Title: GLYMA_18G187600 – NADP-dependent oxidoreductase domain-containing protein, Glycine max

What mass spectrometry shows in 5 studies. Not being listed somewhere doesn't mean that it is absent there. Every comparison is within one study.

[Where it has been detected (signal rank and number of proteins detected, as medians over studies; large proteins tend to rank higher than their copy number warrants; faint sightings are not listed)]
• alternative protein food  rank 680 of 4300 (1 study)
• miso (microbial community with Glycine max)  rank 700 of 1200 (1 study)
• tofu  rank 890 of 1300 (1 study)
• leaf  rank 2900 of 7200 (1 study)
• radicle  rank 1900 of 3100 (1 study)
• root  rank 2800 of 5500 (1 study)